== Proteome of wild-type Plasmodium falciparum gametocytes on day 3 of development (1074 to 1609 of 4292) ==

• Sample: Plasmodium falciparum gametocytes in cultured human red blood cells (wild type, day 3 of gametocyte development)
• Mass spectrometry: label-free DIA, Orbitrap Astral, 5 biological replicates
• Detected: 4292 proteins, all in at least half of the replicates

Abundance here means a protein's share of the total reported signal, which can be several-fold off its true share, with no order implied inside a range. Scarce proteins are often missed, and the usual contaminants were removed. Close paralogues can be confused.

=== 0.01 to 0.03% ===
• APE1 DNA-(apurinic or apyrimidinic site) endonuclease
• CDPK4 Calcium-dependent protein kinase 4
• DDX31 ATP-dependent DNA helicase DDX31
• IscU Iron-sulfur cluster assembly protein IscU
• LytB 4-hydroxy-3-methylbut-2-enyl diphosphate reductase, apicoplast
• MAL7P1.13 Uncharacterized protein
• MAL7P1.162 Dynein heavy chain-like protein 1
• MIT1 Mitochondrial inner membrane magnesium transporter MIT1
• NMT Glycylpeptide N-tetradecanoyltransferase
• ORF105
• PCNA2 Proliferating cell nuclear antigen 2
• PF13_0023 Probable DNA-directed RNA polymerase II subunit RPB11
• PF14_0175 Protein PF3D7_1417600
• PF3D7_0109950 Uncharacterized protein
• PF3D7_0110500 Bromodomain protein, putative
• PF3D7_0111500 UMP-CMP kinase, putative
• PF3D7_0111800 Eukaryotic translation initiation factor 4E, putative
• PF3D7_0113100 Surface-associated interspersed protein 1.1 (SURFIN 1.1)
• PF3D7_0203700 Protein MAK16, putative
• PF3D7_0204900 2-methoxy-6-polyprenyl-1,4-benzoquinol methylase, mitochondrial
• PF3D7_0210700 Syntaxin, Qa-SNARE family
• PF3D7_0211800 asparagine--tRNA ligase
• PF3D7_0213000 Uncharacterized protein
• PF3D7_0213200 Transmembrane protein
• PF3D7_0213300 Uncharacterized protein
• PF3D7_0214100 Protein transport protein SEC31
• PF3D7_0214900 Rhoptry neck protein 6
• PF3D7_0216500 WD repeat-containing protein
• PF3D7_0218200 SUZ domain-containing protein, putative
• PF3D7_0218700 Pre-mRNA-processing protein 45, putative
• PF3D7_0219100 Saccharopine dehydrogenase, putative
• PF3D7_0302000 Pre-mRNA-splicing factor PRP46, putative
• PF3D7_0302100 non-specific serine/threonine protein kinase
• PF3D7_0302800 RNA-binding protein, putative
• PF3D7_0302900 Exportin-1, putative
• PF3D7_0303200 phosphatidate phosphatase
• PF3D7_0306700 ER membrane protein complex subunit 5, putative
• PF3D7_0308300 Uncharacterized protein
• PF3D7_0309200 Aurora kinase
• PF3D7_0310400 N-acetylgalactosaminide beta-1,3-galactosyltransferase
• PF3D7_0310700 Trafficking protein particle complex subunit
• PF3D7_0311100 Pre-mRNA splicing factor, putative
• PF3D7_0312500 Major facilitator superfamily-related transporter, putative
• PF3D7_0313300 YGGT family protein, putative
• PF3D7_0315800 Zinc finger protein, putative
• PF3D7_0317000 Proteasome subunit alpha type-3, putative
• PF3D7_0317200 non-specific serine/threonine protein kinase
• PF3D7_0318200 DNA-directed RNA polymerase subunit
• PF3D7_0323700 U4/U6.U5 tri-snRNP-associated protein 1, putative
• PF3D7_0402400 Uncharacterized protein
• PF3D7_0404700 Dipeptidyl peptidase 1
• PF3D7_0405000 ATP-dependent RNA helicase
• PF3D7_0405800 Uncharacterized protein
• PF3D7_0405900 Apical sushi protein
• PF3D7_0407800 Protein CINCH
• PF3D7_0409400 Chaperone protein DnaJ
• PF3D7_0410600 Hsp70 nucleotide exchange factor FES1
• PF3D7_0411900 DNA polymerase
• PF3D7_0412000 LITAF-like zinc finger protein, putative
• PF3D7_0413700 Lysine decarboxylase-like protein, putative
• PF3D7_0414300 Rab5-interacting protein, putative
• PF3D7_0415300 Cyclin-dependent kinase 2 homolog
• PF3D7_0415500 Nuclear cap-binding protein subunit 2
• PF3D7_0416400 histone acetyltransferase
• PF3D7_0418500 Trafficking protein particle complex subunit
• PF3D7_0419700 Apical merozoite protein
• PF3D7_0420400 Ribosome-recycling factor
• PF3D7_0423000 Uncharacterized protein
• PF3D7_0424200 Reticulocyte binding protein homologue 4
• PF3D7_0501100.2 Heat shock protein 40, type II
• PF3D7_0503200 ATPase AAA-type core domain-containing protein
• PF3D7_0504000 Cation transporting P-ATPase
• PF3D7_0506800 Transcription factor 25, putative
• PF3D7_0510500 DNA topoisomerase 1
• PF3D7_0516800 AP2 domain transcription factor AP2-O2, putative
• PF3D7_0518300 Proteasome subunit beta
• PF3D7_0519200 V-type proton ATPase proteolipid subunit
• PF3D7_0519800 EELM2 domain-containing protein, putative
• PF3D7_0520700 CDC73 domain-containing protein, putative
• PF3D7_0521700 ATP-dependent RNA helicase
• PF3D7_0526500 Suppressor of forked domain-containing protein
• PF3D7_0527900 RNA helicase
• PF3D7_0528800 Nucleolar preribosomal GTPase, putative
• PF3D7_0530200 Phosphoenolpyruvate/phosphate translocator
• PF3D7_0532300 Plasmodium RESA N-terminal domain-containing protein
• PF3D7_0601900 Uncharacterized protein
• PF3D7_0604000 Uncharacterized protein
• PF3D7_0606500 Polypyrimidine tract-binding protein, putative
• PF3D7_0608400 Uncharacterized protein
• PF3D7_0610200 RNA-binding protein 25, putative
• PF3D7_0611600 Basal complex transmembrane protein 1
• PF3D7_0612200 Leucine-rich repeat protein
• PF3D7_0613700 Syntaxin-binding protein, putative
• PF3D7_0615400 Ribonuclease, putative
• PF3D7_0616300 Uncharacterized protein
• PF3D7_0618200 Uncharacterized protein
• PF3D7_0618500 L-lactate dehydrogenase
• PF3D7_0618700 Trafficking protein particle complex subunit 6A, putative
• PF3D7_0619900 Splicing factor 3A subunit 2, putative
• PF3D7_0620700 DnaJ protein, putative
• PF3D7_0621300 mRNA-binding protein PUF3
• PF3D7_0621900 Signal recognition particle subunit SRP68
• PF3D7_0623500 Superoxide dismutase [Fe]
• PF3D7_0624400 Uncharacterized protein
• PF3D7_0625700 Uncharacterized protein
• PF3D7_0626700 ATPase
• PF3D7_0627400 Mitochondrial import inner membrane translocase subunit TIM22
• PF3D7_0627800 acetate--CoA ligase
• PF3D7_0628600 DNA methyltransferase 1-associated protein 1, putative
• PF3D7_0629400 Polyadenylate-binding protein 3, putative
• PF3D7_0630400 Uncharacterized protein
• PF3D7_0630600 Deubiquitinating enzyme MINDY-3/4 conserved domain-containing protein
• PF3D7_0703900 Uncharacterized protein
• PF3D7_0704400 Phosphoinositide-binding protein, putative
• PF3D7_0704700 Phosphopantetheine adenylyltransferase, putative
• PF3D7_0706100 Uncharacterized protein
• PF3D7_0707200 Uncharacterized protein
• PF3D7_0708700 Cg8 protein
• PF3D7_0709100 Cg1 protein
• PF3D7_0710000 Uncharacterized protein
• PF3D7_0714500 Transcription elongation factor s-II, putative
• PF3D7_0717300 Transcription initiation factor IIE subunit alpha, putative
• PF3D7_0721700 Secreted ookinete protein, putative
• PF3D7_0721800 Uncharacterized protein
• PF3D7_0722500 Pre-mRNA-splicing factor CWC15, putative
• PF3D7_0723400 Uncharacterized protein
• PF3D7_0723900 RNA-binding protein, putative
• PF3D7_0724100 Uncharacterized protein
• PF3D7_0726900 Mitochondrial import inner membrane translocase subunit TIM50
• PF3D7_0727400 Proteasome subunit alpha type
• PF3D7_0729500 mRNA (N6-adenosine)-methyltransferase, putative
• PF3D7_0730200 AP complex subunit beta
• PF3D7_0801600 Uncharacterized protein
• PF3D7_0802000 Glutamate dehydrogenase, putative
• PF3D7_0802800 Serine/threonine-protein phosphatase
• PF3D7_0807500 Proteasome subunit alpha type-6, putative
• PF3D7_0810500 protein-serine/threonine phosphatase
• PF3D7_0815800 Vacuolar protein sorting-associated protein 9, putative
• PF3D7_0817300 Asparagine-rich antigen
• PF3D7_0819000 Cleavage and polyadenylation specificity factor subunit 2
• PF3D7_0820500 Protein transport protein YIF1, putative
• PF3D7_0821300 ATP-dependent RNA helicase DHX36, putative
• PF3D7_0821600 Polyribonucleotide 5'-hydroxyl-kinase Clp1, putative
• PF3D7_0822800 U5 small nuclear ribonucleoprotein 40 kDa protein, putative
• PF3D7_0823300 histone acetyltransferase
• PF3D7_0825500 Protein KRI1, putative
• PF3D7_0826100 HECT-type E3 ubiquitin transferase
• PF3D7_0828800 GPI-anchored micronemal antigen
• PF3D7_0829600 Early transcribed membrane protein 8
• PF3D7_0831600 Cytoadherence linked asexual protein 8
• PF3D7_0903400 ATP-dependent RNA helicase DDX60, putative
• PF3D7_0903500 Nucleoporin NUP138, putative
• PF3D7_0904100 AP-4 complex subunit epsilon, putative
• PF3D7_0905100 Nucleoporin NUP221, putative
• PF3D7_0907700 Proteasome activator 28 subunit beta, putative
• PF3D7_0908000 Plasma membrane protein 1, putative
• PF3D7_0909600 Uncharacterized protein
• PF3D7_0910800 Cytosolic Fe-S cluster assembly factor NBP35, putative
• PF3D7_0915400 Probable ATP-dependent 6-phosphofructokinase
• PF3D7_0915700 Cytochrome c oxidase subunit ApiCOX30, putative
• PF3D7_0917600 RNA helicase
• PF3D7_0918300 Eukaryotic translation initiation factor 3 subunit F, putative
• PF3D7_0919600 Dolichyl-diphosphooligosaccharide--protein glycosyltransferase 48 kDa subunit
• PF3D7_0919900 Regulator of chromosome condensation-PP1-interacting protein
• PF3D7_0921800 Ribosome production factor 1, putative
• PF3D7_0926100 Protein kinase, putative
• PF3D7_0930500 diacylglycerol kinase (ATP)
• PF3D7_0930600.1 Peptidyl-prolyl cis-trans isomerase
• PF3D7_0933500 Gamma-tubulin complex component, putative
• PF3D7_0934300 ATP synthase-associated protein, putative
• PF3D7_0935100 Protein kish
• PF3D7_0935200 Vacuolar protein sorting-associated protein 33, putative
• PF3D7_1001600 Exported lipase 2
• PF3D7_1005600 DnaJ protein, putative
• PF3D7_1007300 RING-type E3 ubiquitin transferase
• PF3D7_1012700 protein-serine/threonine phosphatase
• PF3D7_1013100 U3 small nucleolar RNA-associated protein 13, putative
• PF3D7_1017500 Myosin essential light chain ELC
• PF3D7_1019000 Eukaryotic translation initiation factor subunit eIF2A, putative
• PF3D7_1019500.1 Uncharacterized protein
• PF3D7_1021300 Apicoplast integral membrane protein, putative
• PF3D7_1025100 glutamine--fructose-6-phosphate transaminase (isomerizing)
• PF3D7_1025600 Cytochrome c oxidase copper chaperone, putative
• PF3D7_1028300 rRNA-processing protein EBP2, putative
• PF3D7_1028700 Merozoite TRAP-like protein
• PF3D7_1029100.2 Uncharacterized protein
• PF3D7_1029400 LEM3/CDC50 family protein, putative
• PF3D7_1030100 RNA helicase
• PF3D7_1035700 Duffy binding-like merozoite surface protein
• PF3D7_1038600 Uncharacterized protein
• PF3D7_1038900 Esterase, putative
• PF3D7_1039700 Pfmc-2TM Maurer's cleft two transmembrane protein
• PF3D7_1104000 Phenylalanine--tRNA ligase beta subunit
• PF3D7_1104300 Uncharacterized protein
• PF3D7_1106200 Uncharacterized protein
• PF3D7_1107200 CCZ1/INTU/HSP4 first Longin domain-containing protein
• PF3D7_1107400 DNA repair protein RAD51 homolog
• PF3D7_1107800 AP2 domain transcription factor, putative
• PF3D7_1108000 IWS1-like protein, putative
• PF3D7_1108500 Succinate--CoA ligase [ADP-forming] subunit alpha, mitochondrial
• PF3D7_1110100 C2 domain-containing protein
• PF3D7_1110200 Pre-mRNA-processing factor 6, putative
• PF3D7_1111500 acylphosphatase
• PF3D7_1112500 RNA transcription, translation and transport factor protein, putative
• PF3D7_1114700 non-specific serine/threonine protein kinase
• PF3D7_1116500 Folate transporter 2
• PF3D7_1119400 HECT-type E3 ubiquitin transferase
• PF3D7_1121700 Protein GCN20
• PF3D7_1122400 Uncharacterized protein
• PF3D7_1123100 Calcium-dependent protein kinase 7
• PF3D7_1124100 BEACH domain-containing protein, putative
• PF3D7_1125200 Ubiquitin-like domain-containing protein
• PF3D7_1125600 Uncharacterized protein
• PF3D7_1126000 threonine--tRNA ligase
• PF3D7_1126700 Autophagy-related protein 23, putative
• PF3D7_1127500 Protein disulfide-isomerase, putative
• PF3D7_1128000.2 Uncharacterized protein
• PF3D7_1129200 26S proteasome regulatory subunit RPN7, putative
• PF3D7_1130700 Structural maintenance of chromosomes protein 1, putative
• PF3D7_1131600 Kelch domain-containing protein, putative
• PF3D7_1133200 Erythrocyte membrane protein pfemp3
• PF3D7_1134500 GPI inositol-deacylase
• PF3D7_1135000.1 PQ-loop repeat-containing protein
• PF3D7_1135400 Uncharacterized protein
• PF3D7_1139900 ER membrane protein complex subunit 8, putative
• PF3D7_1140100 V-type proton ATPase subunit F
• PF3D7_1140400 Uncharacterized protein
• PF3D7_1142300 Uncharacterized protein
• PF3D7_1142400 coproporphyrinogen oxidase
• PF3D7_1143000 Alpha/beta hydrolase, putative
• PF3D7_1143200 DnaJ protein, putative
• PF3D7_1148000 Serine/threonine protein kinase, putative
• PF3D7_1148700 Plasmodium RESA N-terminal domain-containing protein
• PF3D7_1200700 Acyl-CoA synthetase
• PF3D7_1205600 Tetratricopeptide repeat protein, putative
• PF3D7_1206800 Uncharacterized protein
• PF3D7_1207000 Uncharacterized protein
• PF3D7_1207100 Small subunit rRNA processing factor, putative
• PF3D7_1211200 Uncharacterized protein
• PF3D7_1212100 Peripheral plastid protein 1, putative
• PF3D7_1212400 peptidylprolyl isomerase
• PF3D7_1212900 Bromodomain protein 2, putative
• PF3D7_1213600 Dynein light chain
• PF3D7_1214400 ER membrane protein complex subunit 6
• PF3D7_1214700 ABM domain-containing protein
• PF3D7_1215400 Uncharacterized protein
• PF3D7_1216200 Glycerol-3-phosphate dehydrogenase [NAD(+)]
• PF3D7_1218200 Symplekin C-terminal domain-containing protein
• PF3D7_1218400 Triose or hexose phosphate/phosphate translocator, putative
• PF3D7_1218600 arginine--tRNA ligase
• PF3D7_1219000 Formin 2
• PF3D7_1221000 Histone-lysine N-methyltransferase, H3 lysine-4 specific
• PF3D7_1221200 Uncharacterized protein
• PF3D7_1222900 Uncharacterized protein
• PF3D7_1223300 DNA topoisomerase (ATP-hydrolyzing)
• PF3D7_1223500 Uncharacterized protein
• PF3D7_1223800 Citrate/oxoglutarate carrier protein, putative
• PF3D7_1225600 Uncharacterized protein PF3D7_1225600
• PF3D7_1225800 E1 ubiquitin-activating enzyme
• PF3D7_1226000 Uncharacterized protein
• PF3D7_1227800 Elongator complex protein 3, putative
• PF3D7_1234100 Bromodomain protein, putative
• PF3D7_1234500 Uncharacterized protein
• PF3D7_1234600 Protein TOC75, putative
• PF3D7_1235200 H(+)-exporting diphosphatase
• PF3D7_1235500 mRNA methyltransferase, putative
• PF3D7_1236000 Vesicle transport v-SNARE protein VTI1, putative
• PF3D7_1236200 Vacuolar import/degradation Vid27 C-terminal domain-containing protein
• PF3D7_1238300 Pre-mRNA-splicing factor CWC22, putative
• PF3D7_1238600 Sphingomyelin phosphodiesterase
• PF3D7_1239000 HD superfamily phosphohydrolase protein, putative
• PF3D7_1239600 hydroxyethylthiazole kinase
• PF3D7_1239800 Uncharacterized protein
• PF3D7_1239900 Vacuolar protein sorting-associated protein 16, putative
• PF3D7_1240100 Early transcribed membrane protein 12
• PF3D7_1243600 Translation initiation factor SUI1, putative
• PF3D7_1244100 N-alpha-acetyltransferase 15, NatA auxiliary subunit, putative
• PF3D7_1248400 Uncharacterized protein
• PF3D7_1248700 Uncharacterized protein
• PF3D7_1251200 Coronin
• PF3D7_1251500 ATP-dependent RNA helicase DRS1, putative
• PF3D7_1302500 Helicase ATP-binding domain-containing protein
• PF3D7_1304200.1 Magnesium transporter
• PF3D7_1305900 Uncharacterized protein
• PF3D7_1306400 26S protease regulatory subunit 10B, putative
• PF3D7_1306900 U1 small nuclear ribonucleoprotein A, putative
• PF3D7_1307700 TOM1-like protein, putative
• PF3D7_1308900 mRNA-decapping enzyme 2, putative
• PF3D7_1309700 Vacuolar protein sorting-associated protein 18, putative
• PF3D7_1309800 Myb-like domain-containing protein
• PF3D7_1311200 Alternative splicing regulator, putative
• PF3D7_1314400 Uncharacterized protein
• PF3D7_1315300 Uncharacterized protein
• PF3D7_1315600 CDP-diacylglycerol--inositol 3-phosphatidyltransferase
• PF3D7_1315700 tRNA (adenine(58)-N(1))-methyltransferase
• PF3D7_1316600 choline-phosphate cytidylyltransferase
• PF3D7_1319400 Uncharacterized protein
• PF3D7_1319600 ACDC domain-containing protein, putative
• PF3D7_1321900 Uncharacterized protein
• PF3D7_1322200 TOG domain-containing protein
• PF3D7_1322800 Uncharacterized protein
• PF3D7_1324600 Uncharacterized protein
• PF3D7_1325000 U6 snRNA-associated Sm-like protein LSm6, putative
• PF3D7_1326300 RNA-binding protein, putative
• PF3D7_1326800 Syntaxin, Qa-SNARE family
• PF3D7_1328100 Proteasome subunit beta
• PF3D7_1328400 DUF1279 domain-containing protein
• PF3D7_1331700 glutamine--tRNA ligase
• PF3D7_1339400 Cytochrome c oxidase subunit ApiCOX14, putative
• PF3D7_1339900 ABC transporter B family member 5, putative
• PF3D7_1341900 V-type proton ATPase subunit D, putative
• PF3D7_1342100 Aconitate hydratase
• PF3D7_1344300 Zinc finger protein, putative
• PF3D7_1344700 Uncharacterized protein
• PF3D7_1346400 VPS13 domain-containing protein, putative
• PF3D7_1347900 Uncharacterized protein
• PF3D7_1349500 Uncharacterized protein
• PF3D7_1350100 Lysine--tRNA ligase
• PF3D7_1350200 Small nuclear ribonucleoprotein E
• PF3D7_1351000 Phosphatidylinositol transfer protein, putative
• PF3D7_1351700 Inner membrane complex protein 1f, putative
• PF3D7_1354600 60S ribosomal protein L7-2, putative
• PF3D7_1354900 Uncharacterized protein
• PF3D7_1357500 DNA helicase, putative
• PF3D7_1357800 T-complex protein 1 subunit delta
• PF3D7_1357900 Pyrroline-5-carboxylate reductase, putative
• PF3D7_1358200 Uncharacterized protein
• PF3D7_1358500 Zinc finger protein, putative
• PF3D7_1359000 Uncharacterized protein
• PF3D7_1360100 RNA-binding protein, putative
• PF3D7_1360300 Uncharacterized protein
• PF3D7_1361100 Protein transport protein Sec24A
• PF3D7_1361600 Fe-S assembly protein IscX, putative
• PF3D7_1365400 Ubiquitin-activating enzyme
• PF3D7_1365800 Uncharacterized protein
• PF3D7_1367400 Uncharacterized protein
• PF3D7_1367500 NADH-cytochrome b5 reductase, putative
• PF3D7_1368200 ABC transporter E family member 1, putative
• PF3D7_1369500 Uncharacterized protein
• PF3D7_1372000 Plasmodium RESA N-terminal domain-containing protein
• PF3D7_1401200 Lipoprotein
• PF3D7_1402700 U2 snRNP-associated SURP motif-containing protein, putative
• PF3D7_1406200 Transcription elongation factor SPT6, putative
• PF3D7_1406700 Vacuolar protein sorting-associated protein 29
• PF3D7_1408500 Uncharacterized protein
• PF3D7_1409100 Aldo-keto reductase, putative
• PF3D7_1409300 DNA damage-inducible protein 1, putative
• PF3D7_1409600 Phosphoglycerate mutase
• PF3D7_1411200 Rhomboid-like protease
• PF3D7_1412300 Nuclear transport factor 2
• PF3D7_1414400 Serine/threonine-protein phosphatase
• PF3D7_1417700 DEK-C domain-containing protein
• PF3D7_1422700 Glutamic acid-rich protein
• PF3D7_1422800 Actin-related protein, putative
• PF3D7_1423800 Vacuolar protein sorting-associated protein 3, putative
• PF3D7_1425700 Uncharacterized protein
• PF3D7_1426200 type I protein arginine methyltransferase
• PF3D7_1426500 ABC transporter G family member 2
• PF3D7_1426700 Phosphoenolpyruvate carboxylase
• PF3D7_1427600 Magnesium transporter
• PF3D7_1431600 Succinate--CoA ligase [ADP-forming] subunit beta, mitochondrial
• PF3D7_1433600 Signal peptidase complex subunit 1
• PF3D7_1434700 Mitochondrial import inner membrane translocase subunit TIM17, putative
• PF3D7_1438000 Eukaryotic translation initiation factor 2A
• PF3D7_1438500 Cleavage and polyadenylation specificity factor subunit 3, putative
• PF3D7_1439000 Copper transport protein
• PF3D7_1442100 Replication factor A protein 3, putative
• PF3D7_1442900 Protein transport protein SEC7, putative
• PF3D7_1447400 Uncharacterized protein
• PF3D7_1448400 Ubiquitin-protein ligase, putative
• PF3D7_1449100 CLASP domain-containing protein, putative
• PF3D7_1450000 Serine/threonine protein kinase, putative
• PF3D7_1450100 Signal recognition particle 54 kDa protein
• PF3D7_1452700 U1 snRNP-associated protein, putative
• PF3D7_1454000 RNA-binding protein, putative
• PF3D7_1455300 Pv-fam-g protein
• PF3D7_1455500 AP-1 complex subunit gamma, putative
• PF3D7_1456300 Uncharacterized protein
• PF3D7_1456700 Armadillo repeat protein
• PF3D7_1458600 Zinc finger protein, putative
• PF3D7_1461900 valine--tRNA ligase
• PF3D7_1467700 CHCH domain-containing protein
• PF3D7_1468800 Splicing factor U2AF large subunit, putative
• PF3D7_1474800 Proteasome subunit alpha type-1, putative
• PF3D7_1476300 Plasmodium RESA N-terminal domain-containing protein
• PF3D7_1476600 Uncharacterized protein
• PF3D7_1477500 Plasmodium RESA N-terminal domain-containing protein
• PF3D7_1478000 Plasmodium RESA N-terminal domain-containing protein
• PFC0810c Uncharacterized protein PFC0810c
• PFD1115c Uncharacterized protein PFD1115c
• PFS12P Surface protein P12p
• PIP5K Phosphatidylinositol 4-phosphate 5-kinase
• PK4 Eukaryotic translation initiation factor 2-alpha kinase PK4
• RAB5b Ras-related protein Rab-5B
• RPL44 Large ribosomal subunit protein eL42
• SODB Superoxide dismutase [Fe]
• SUB1 Subtilisin-like protease 1
• TEX1 Trophozoite exported protein 1
• TPI Triosephosphate isomerase
• TRX3 Thioredoxin 3
• UCH54 Ubiquitin carboxyl-terminal hydrolase UCH54
• UTP11 Probable U3 small nucleolar RNA-associated protein 11

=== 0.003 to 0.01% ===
• APN1 Apurinic-apyrimidinic endonuclease 1
• GMPS GMP synthase [glutamine-hydrolyzing]
• LSM1 U6 snRNA-associated Sm-like protein LSm1
• M18AAP Aspartyl aminopeptidase
• PF3D7_0103800 Actin-related protein
• PF3D7_0108500 ELM2 domain-containing protein
• PF3D7_0115000 Surface-associated interspersed protein 1.3 (SURFIN 1.3)
• PF3D7_0201600 PHISTb domain-containing RESA-like protein 1
• PF3D7_0205600 Uncharacterized protein
• PF3D7_0208100.1 C2 domain-containing protein
• PF3D7_0220600 Exported protein (Hyp9)
• PF3D7_0303400 Palmitoyltransferase
• PF3D7_0304500 1-cys-glutaredoxin-like protein-1
• PF3D7_0308000 DNA polymerase delta small subunit, putative
• PF3D7_0314000 HSP20-like chaperone, putative
• PF3D7_0315400 Uncharacterized protein
• PF3D7_0318900 DUF1682 domain-containing protein
• PF3D7_0321200 UDP-N-acetylglucosamine--dolichyl-phosphate N-acetylglucosaminephosphotransferase
• PF3D7_0322300 O-acyltransferase
• PF3D7_0403100 Regulator of chromosome condensation, putative
• PF3D7_0407100 Methyltransferase, putative
• PF3D7_0414500 RNA-binding protein, putative
• PF3D7_0422200 Erythrocyte membrane-associated antigen
• PF3D7_0422900 Methyltransferase, putative
• PF3D7_0505500 DNA mismatch repair protein
• PF3D7_0505900 Mediator of RNA polymerase II transcription subunit 11, putative
• PF3D7_0506100 60S ribosomal subunit protein L24, putative
• PF3D7_0524400 Ribosome-interacting GTPase 1, putative
• PF3D7_0524600 50S ribosomal protein L12, apicoplast, putative
• PF3D7_0531200 Ribosomal protein S16, mitochondrial, putative
• PF3D7_0602100 ATP-dependent RNA helicase, putative
• PF3D7_0611400 SWIB/MDM2 domain-containing protein
• PF3D7_0615000 Uncharacterized protein
• PF3D7_0626400 CRAL/TRIO domain-containing protein, putative
• PF3D7_0703200 Uncharacterized protein
• PF3D7_0704600 HECT-type E3 ubiquitin transferase
• PF3D7_0717600 Uncharacterized protein
• PF3D7_0719300 Actin-related protein, putative
• PF3D7_0731100 EMP1-trafficking protein
• PF3D7_0801800 Mannose-6-phosphate isomerase, putative
• PF3D7_0802900 Uncharacterized protein
• PF3D7_0803000 Peptidyl-prolyl cis-trans isomerase
• PF3D7_0804800 Peptidyl-prolyl cis-trans isomerase
• PF3D7_0805000 Alpha/beta hydrolase, putative
• PF3D7_0806200 Dpy-19-like C-mannosyltransferase, putative
• PF3D7_0810800 Hydroxymethyldihydropterin pyrophosphokinase-dihydropteroate synthase
• PF3D7_0811300 CCR4-associated factor 1
• PF3D7_0820200 CDP-diacylglycerol--glycerol-3-phosphate 3-phosphatidyltransferase
• PF3D7_0824800 Uncharacterized protein
• PF3D7_0904600 Ubiquitin specific protease, putative
• PF3D7_0906100 Vacuolar protein sorting-associated protein 46, putative
• PF3D7_0906200 Uncharacterized protein
• PF3D7_0907500 Stripes inner membrane complex protein
• PF3D7_0909400 Exoribonuclease, putative
• PF3D7_0916400 Uncharacterized protein
• PF3D7_0925800 Armadillo repeat protein, putative
• PF3D7_0930400.2 Zinc finger protein, putative
• PF3D7_0931100 Nucleolar protein Nop52, putative
• PF3D7_0932000 Uncharacterized protein
• PF3D7_0935000 U2 small nuclear ribonucleoprotein B'', putative
• PF3D7_1007000 BOS complex subunit TMEM147
• PF3D7_1011500 Uncharacterized protein
• PF3D7_1014300 SPRY domain-containing protein, putative
• PF3D7_1020700 RNA cytidine acetyltransferase
• PF3D7_1031300 DNA endonuclease activator Ctp1 C-terminal domain-containing protein
• PF3D7_1033300 Uncharacterized protein
• PF3D7_1103600 Actin-like protein, putative
• PF3D7_1106400 Uncharacterized protein
• PF3D7_1110500 Vacuolar protein sorting-associated protein 35
• PF3D7_1119300 Splicing factor U2AF small subunit, putative
• PF3D7_1126500 WD repeat-containing protein, putative
• PF3D7_1129400 rRNA (Cytosine-C(5))-methyltransferase, putative
• PF3D7_1132400 Uncharacterized protein
• PF3D7_1135100 Protein phosphatase PPM8, putative
• PF3D7_1205200 HAD domain ookinete protein, putative
• PF3D7_1209900 ABC transporter B family member 7, putative
• PF3D7_1212800 Succinate dehydrogenase [ubiquinone] iron-sulfur subunit, mitochondrial
• PF3D7_1222600 AP2 domain transcription factor AP2-G
• PF3D7_1224500 Histone chaperone ASF1, putative
• PF3D7_1229100 Multidrug resistance-associated protein 2
• PF3D7_1231300 TOG domain-containing protein
• PF3D7_1236400 Uncharacterized protein
• PF3D7_1241400 RNA-binding protein, putative
• PF3D7_1241800 ATP-dependent RNA helicase
• PF3D7_1249800 THO complex subunit 2, putative
• PF3D7_1302000 EMP1-trafficking protein
• PF3D7_1303500 Sodium/hydrogen exchanger
• PF3D7_1307100 U3 small nucleolar RNA-associated protein 6, putative
• PF3D7_1309300 U4/U6 small nuclear ribonucleoprotein PRP3, putative
• PF3D7_1312700 Uncharacterized protein
• PF3D7_1313800 Uncharacterized protein
• PF3D7_1315400 Zinc finger (CCCH type) protein, putative
• PF3D7_1323900 Protein BCP1, putative
• PF3D7_1324200 Micro-fibrillar-associated protein, putative
• PF3D7_1328500 Alpha/beta-hydrolase, putative
• PF3D7_1333800 Voldacs domain-containing protein, putative
• PF3D7_1337000 Mitochondrial intermediate peptidase, putative
• PF3D7_1357700 U3 small nucleolar RNA-associated protein 21, putative
• PF3D7_1358000 Patatin-like phospholipase, putative
• PF3D7_1358600 Zinc finger protein, putative
• PF3D7_1360400 Uncharacterized protein
• PF3D7_1362000 Cytochrome c oxidase subunit ApiCOX24, putative
• PF3D7_1367700 Alanine--tRNA ligase
• PF3D7_1372100 Plasmodium RESA N-terminal domain-containing protein
• PF3D7_1401300 Epoxide hydrolase 2
• PF3D7_1403900 Serine/threonine protein phosphatase CPPED1, putative
• PF3D7_1404100 Cytochrome c, putative
• PF3D7_1407500 Multifunctional methyltransferase subunit TRM112, putative
• PF3D7_1408700 ubiquitinyl hydrolase 1
• PF3D7_1410300 WD repeat-containing protein, putative
• PF3D7_1414500 Atypical protein kinase, ABC-1 family, putative
• PF3D7_1416600 Uncharacterized protein
• PF3D7_1417200 NOT family protein, putative
• PF3D7_1417900 ATP synthase-associated protein, putative
• PF3D7_1419400 Uncharacterized protein
• PF3D7_1422300 DnaJ protein, putative
• PF3D7_1423300 Serine/threonine-protein phosphatase
• PF3D7_1432500 RNA methyltransferase, putative
• PF3D7_1433400 Zinc finger protein, putative
• PF3D7_1435400 ER membrane protein complex subunit 4
• PF3D7_1438800 OST-HTH associated domain protein, putative
• PF3D7_1449000 Gamete egress and sporozoite traversal protein, putative
• PF3D7_1450700 CWF21 domain-containing protein
• PF3D7_1454700 6-phosphogluconate dehydrogenase, decarboxylating
• PF3D7_1455700 Asparagine-rich protein
• PF3D7_1456500 SCD domain-containing protein
• PF3D7_1458300 Uncharacterized protein
• PF3D7_1467800 IMS import disulfide relay-system CHCH-CHCH-like Cx9C domain-containing protein
• PF3D7_1472100 Protein YIPF
• PF3D7_1475600 Bromodomain protein, putative
• PFC0245c Protein DOP1 homolog PFC0245c
• RTCB RNA-splicing ligase RtcB homolog
• SERA6 Serine-repeat antigen protein 6
• VPS26 Vacuolar protein sorting-associated protein 26